== Malate dehydrogenase (GLYMA_06G231500), Glycine max ==

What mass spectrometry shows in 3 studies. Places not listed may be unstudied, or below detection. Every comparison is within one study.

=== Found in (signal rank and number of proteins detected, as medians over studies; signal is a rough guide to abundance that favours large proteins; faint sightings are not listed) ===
  root [no. 740 of 5500 (1 study)]
  leaf (Glycine max with Tetranychus urticae) [no. 380 of 840 (1 study)]
  leaf [no. 520 of 1300 (2 studies, 300 to 740)]